**Streptomyces coelicolor Malate dehydrogenase (mdh) [Q9K3J3]**

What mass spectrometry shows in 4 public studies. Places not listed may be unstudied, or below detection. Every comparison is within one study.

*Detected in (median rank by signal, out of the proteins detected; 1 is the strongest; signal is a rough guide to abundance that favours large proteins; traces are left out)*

• cultured cells	no. 44 of 1900 (4 studies, 4 to 100)

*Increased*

• strain 2H1I vs wild type — Streptomyces coelicolor colonies grown on SFM agar — 2x (n=3)
• strain 9H1A vs wild type — Streptomyces coelicolor colonies grown on SFM agar — 2x (n=3)